Homo sapiens FBXL8 (F-box/LRR-repeat protein 8)

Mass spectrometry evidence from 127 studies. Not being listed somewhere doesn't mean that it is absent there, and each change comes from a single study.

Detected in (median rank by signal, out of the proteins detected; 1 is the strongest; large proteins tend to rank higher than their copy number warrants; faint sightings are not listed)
• jejunal enteroids	no. 780 of 6700 (1 study)
• jejunal mucosa	no. 1300 of 6400 (1 study)
• lens	no. 540 of 980 (1 study)
• LP-1 cells	no. 1800 of 8100 (1 study)
• epidermis	no. 1300 of 2400 (2 studies, 1200 to 1400)
• sperm	no. 1800 of 4500 (6 studies, 1200 to 5200)
• transplanted colon organoids	no. 1800 of 4700 (1 study)
• colon goblet cells	no. 2200 of 6800 (1 study)
• blood	no. 1600 of 3400 (1 study)
• tear fluid	no. 1600 of 3200 (2 studies, 1400 to 1700)
• colon organoids	no. 2600 of 7500 (1 study)
• dermal fibroblasts	no. 2600 of 7100 (2 studies, 1600 to 3600)
• jejunal enterocytes	no. 2500 of 6200 (1 study)
• bronchoalveolar lavage fluid	no. 2200 of 4600 (1 study)
• iPSC-derived cardiomyocytes	no. 3400 of 11000 (1 study)
• T cells	no. 2100 of 4200 (2 studies, 1700 to 2600)
• pancreas	no. 2600 of 6200 (3 studies, 2500 to 3900)
• skin fibroblasts	no. 3200 of 7300 (2 studies, 3100 to 3200)
• kidney	no. 3000 of 6400 (1 study)
• OPM-2 cells	no. 3400 of 8100 (1 study)
• perirhinal cortex	no. 2700 of 4900 (1 study)
• colorectal tumor	no. 4000 of 10000 (1 study)
• liver endothelial cells	no. 3800 of 8400 (1 study)
• subcutaneous adipose tissue	no. 2900 of 4800 (2 studies, 2100 to 3600)
• breast tumor	no. 3000 of 4900 (1 study)
• primary hepatocytes	no. 3100 of 5400 (2 studies, 3000 to 3200)
• memory T cells	no. 3200 of 5500 (1 study)
• exocrine pancreas	no. 3500 of 6700 (1 study)
• breast	no. 3700 of 7300 (1 study)
• intestinal epithelial cell monolayers	no. 3200 of 5500 (1 study)
• choroid plexus organoids	no. 3500 of 6300 (1 study)
• blood outgrowth endothelial cells	no. 4100 of 8300 (1 study)
• kidney endothelial cells	no. 4200 of 8500 (1 study)
• U2OS cells	no. 4200 of 8700 (1 study)
• cardiac endothelial cells	no. 4200 of 8400 (1 study)
• cultured adipocytes	no. 3500 of 6000 (1 study)
• pancreatic islets	no. 3500 of 5800 (2 studies, 2900 to 4100)
• synovial fibroblasts	no. 3600 of 6000 (1 study)
• liver	no. 3700 of 6100 (3 studies, 3400 to 4600)
• granulosa cells	no. 3600 of 5700 (1 study)
• skin tumor	no. 3800 of 6500 (1 study)
• lung endothelial cells	no. 4400 of 8500 (1 study)
• aortic smooth muscle cells	no. 3500 of 5300 (1 study)
• prostate cancer organoids	no. 4000 of 7100 (1 study)
• pancreatic stroma	no. 3500 of 5300 (1 study)
• lung	no. 4500 of 8800 (3 studies, 3900 to 7000)
• skin	no. 3500 of 5400 (1 study)
• brain endothelial cells	no. 4500 of 8500 (1 study)
• skin organoid epidermis	no. 4100 of 7100 (1 study)
• aortic endothelial cells	no. 4600 of 8600 (1 study)
• MM.1S cells	no. 4300 of 7600 (2 studies, 3100 to 5600)
• enteroids	no. 3900 of 6300 (1 study)
• melanoma	no. 4300 of 7300 (1 study)
• iPSC-derived astrocytes	no. 4200 of 6900 (2 studies, 4000 to 4300)
• NCI-H2030 cells	no. 4000 of 6200 (1 study)
• HUVEC	no. 4300 of 7300 (2 studies, 3900 to 4700)
• left ventricle	no. 4200 of 6700 (2 studies, 4100 to 4300)
• exocrine pancreas parenchyma	no. 3900 of 5900 (1 study)
• microglia	no. 4400 of 7200 (1 study)
• iPSC-derived macrophages	no. 4900 of 9100 (1 study)
• placenta barrier model	no. 4300 of 7000 (1 study)
• A549 cells	no. 4500 of 7500 (1 study)
• endothelial colony forming cells	no. 4700 of 8300 (1 study)
• articular chondrocytes	no. 4400 of 7200 (1 study)
• HCT116 cells	no. 5000 of 8700 (3 studies, 4000 to 7300)
• U-87 MG cells	no. 4600 of 7400 (1 study)
• tumor	no. 4200 of 6200 (1 study)
• LS180 cells	no. 5600 of 11000 (1 study)
• pericytes	no. 4300 of 6500 (1 study)
• bone marrow plasma cells	no. 4100 of 5900 (1 study)
• pancreatic tumor	no. 4700 of 7600 (1 study)
• PC-3 cells	no. 5200 of 9000 (1 study)
• cultured cancer cells	no. 5000 of 8300 (1 study)
• SW1463 cells	no. 5200 of 8600 (1 study)
• OECM-1 cells	no. 4600 of 6700 (1 study)
• ovarian tumor	no. 5400 of 8900 (1 study)
• iPSC-derived endothelial cells	no. 4700 of 6700 (1 study)
• SH-SY5Y cells	no. 5300 of 8400 (3 studies, 2800 to 6300)
• LNCaP cells	no. 5500 of 8800 (1 study)
• A-498 cells	no. 5100 of 7400 (1 study)
• MCF7 cells	no. 5600 of 8900 (1 study)
• cholangiocytes	no. 5200 of 7500 (1 study)
• kidney tubular epithelial cells	no. 6000 of 9200 (1 study)
• SK-MEL-28 cells	no. 6500 of 11000 (1 study)
• HEK293 cells	no. 5800 of 8700 (1 study)
• Merkel cell carcinoma xenograft tumor (Homo sapiens with Mus musculus)	no. 6700 of 11000 (1 study)
• lymphoma cell lines	no. 6200 of 9100 (1 study)

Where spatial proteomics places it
• cytosol	HEK293 cells, SGBS adipocytes, SGBS preadipocytes

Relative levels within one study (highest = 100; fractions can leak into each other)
• TALL-104 cells 100, COG-LL-394h cells 59, CCRF-SB cells 57, MHH-CALL-4 cells 55, down to P12-ICHIKAWA cells 21

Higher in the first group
• human A549 lung carcinoma cells; cisplatin vs dimethylformamide vehicle: 1.5× (n=5)
• human Calu-3 cells; SARS-CoV-2 infection (24 h) vs mock: 1.6× (n=3)
• human HCC827 lung adenocarcinoma cells; gefitinib-resistant HCC827/GR vs parental HCC827: 3× (n=3)
• human HCT116 cells with auxin-inducible degron-tagged UPF1; auxin-induced UPF1 depletion (15 h) vs DMSO: 1.9× (n=5)
• human HCT116 cells with auxin-inducible degron-tagged UPF1; auxin-induced UPF1 depletion (24 h) vs DMSO: 1.9× (n=4)
• human HEK293T cells; abasic-modified miR-34a vs negative control siRNA: 1.3× (n=5)
• human HT29 colorectal cancer cells; PHD2 and GSTP1 double knockout vs control: 1.6× (n=3)
• NP-40-insoluble fraction of human IMR90 lung fibroblasts; replicative senescent vs proliferative: 2× (n=4)
• NP-40-insoluble fraction of human IMR90 lung fibroblasts; replicative senescent vs proliferative, both ATP-supplemented: 1.7× (n=4)
• NP-40-soluble fraction of human IMR90 lung fibroblasts; replicative senescent vs proliferative: 2.6× (n=4)
• NP-40-soluble fraction of human IMR90 lung fibroblasts; replicative senescent vs proliferative, both ATP-supplemented: 2.7× (n=4)
• total lysate of human IMR90 lung fibroblasts; replicative senescent vs proliferative: 2× (n=4)
• proliferative early-passage human IMR90 lung fibroblasts; Inflachromene (5 days) vs untreated: 3.4× (n=3)
• proliferative early-passage human IMR90 lung fibroblasts; serum starvation (0.01% FBS, 1 day) vs complete medium: 2.2× (n=3)
• human IMR90 lung fibroblasts; replicative senescent vs proliferative cells: 1.8× (n=4)
• human IMR90 lung fibroblasts; replicative senescence vs proliferative cells: 2.2× (n=4)
• human IMR90 lung fibroblasts; replicative senescence vs proliferative: 1.5× (n=4)
• human IMR90 lung fibroblasts; replicative senescence vs proliferative, both treated with 8 uM Bortezomib for 4 h: 1.7× (n=4)
• human iPSC-derived endothelial cells vs human induced pluripotent stem cells; iPSC-derived endothelial cells (day 21) vs undifferentiated iPSCs: quantified only in iEC (n=3)
• immortalized human KM155C25 skeletal muscle satellite cells; differentiation day 4 (96 h) vs proliferating myoblasts (day -1): 1.4× (n=3)
• human LNCaP cells grown in charcoal-stripped serum medium; 10 nM R1881 vs ethanol vehicle: 3.3× (n=3)
• human MDA-MB-231 breast cancer cells; palbociclib (7 days) vs DMSO, in serum-containing medium: 1.9× (n=2)
• human MDA-MB-231 breast cancer cells; palbociclib (7 days) vs DMSO, serum-free medium for the last 24 h: 1.7× (n=3)
• human MM.1S multiple myeloma cells; palbociclib (24 h) vs DMSO: 1.3× (n=2)
• human MM1.S multiple myeloma cells; dexamethasone plus spironolactone 10 µM vs solvent control: 2.3× (n=4)
• human NCI-H2030 lung cancer cells; CDS2 knockout vs control sgRNA: 1.8× (n=4)
• human OCI-Ly18 diffuse large B cell lymphoma cells; DOT1L inhibitor plus EZH2 inhibitor vs DMSO: 2× (n=4)
• human PANC-1 pancreatic cancer cells; RMC-7977 (24 h) vs DMSO: 1.5× (n=3)
• human PANC-1 pancreatic cancer cells; RMC-7977 (168 h) vs DMSO: 2.6× (n=3)
• human pancreatic ductal adenocarcinoma cells; sotorasib (5 days) vs DMSO: 1.7× (n=3)
• human PaTu-8902 pancreatic cancer cells; 5 uM brequinar (7 days) vs DMSO: 1.7× (n=3)
• human ReNcell neural stem cells differentiated into neurons; day 18 vs day 0 of neuronal induction, 2D culture: 1.5× (n=2)
• human ReNcell neural stem cells differentiated into neurons; day 3 vs day 0 of neuronal induction, 3D culture: 1.3× (n=2)
• human ReNcell neural stem cells differentiated into neurons; day 8 vs day 0 of neuronal induction, 3D culture: 1.4× (n=2)
• human ReNcell neural stem cells differentiated into neurons; day 18 vs day 0 of neuronal induction, 3D culture: 1.6× (n=2)
• human RPE1 cells arrested in G1 with palbociclib; palbociclib 6 days vs 2 days: 1.6× (n=3)
• human SH-SY5Y neuroblastoma cells; differentiation for 10 days vs undifferentiated, wild type: 2.2× (n=3)
• human SU-DHL-6 diffuse large B cell lymphoma cells; EZH2 inhibitor vs DMSO: 1.6× (n=4)
• human SU-DHL-6 diffuse large B cell lymphoma cells; DOT1L inhibitor plus EZH2 inhibitor vs DMSO: 1.9× (n=4)
• human SUM159 breast cancer cells; MZ1-resistant vs parental: 2.8× (n=4)
• human SW1222 colorectal cancer cells; acidic pH 6.4 vs pH 7.4, both in hypoxia: 1.6× (n=3)
• human naive pluripotent stem cells differentiated in 2D culture toward trophectoderm; 2% DMSO vs N2B27 medium without DMSO: 1.5×

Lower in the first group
• adrenal gland tissue from children; adrenocortical tumour vs normal adrenal tissue: 1.8× (n=32)
• primary B cells isolated from human peripheral blood and cultured; EBV infection (2 days) vs uninfected: 1.5× (n=3)
• pan-cytokeratin-positive keratinocytes laser-microdissected from FFPE skin biopsies of people; toxic epidermal necrolysis vs healthy skin: 1.9× (n=5)
• laser-microdissected epithelial cells from human fallopian tube lesions and high-grade serous carcinoma; invasive carcinoma vs FOXJ1-negative epithelium: 3× (n=6)
• human HCT116 colorectal cancer cells; BRG1 knockout after 8 months vs early time point: 1.7× (n=2)
• human embryonic stem cell-derived skeletal muscle myotubes (GENEA016 line) differentiated in culture; follistatin vs untreated: 1.6× (n=3)
• human Huh7 hepatoma cells; 10 mM FAC with copper vs 10 mM FAC alone: 2.1× (n=4)
• human induced pluripotent stem cells 201B7 vs human dermal fibroblasts HDF1388 in culture; iPSC 201B7 vs parental dermal fibroblasts: quantified only in Fibroblasts (n=3)
• laser-microdissected inner epidermis (excluding stratum corneum) of human skin biopsies; lesional psoriasis skin vs healthy control skin: 1.9× (n=8)
• human induced pluripotent stem cells differentiated into keratinocytes in culture; passage 0 vs day 17 of differentiation: 2× (n=5)
• human U251 glioblastoma cells under continuous temozolomide treatment; temozolomide for 6 days vs untreated: quantified only in Day 0 (n=5)

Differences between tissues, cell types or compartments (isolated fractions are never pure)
• Homo sapiens CD4+ T cells; nucleus vs cytosol, resting cells: 3.2× lower (n=3)
• Homo sapiens CD4+ T cells; membrane/organelle fraction vs cytosol, resting cells: 2.4× lower (n=3)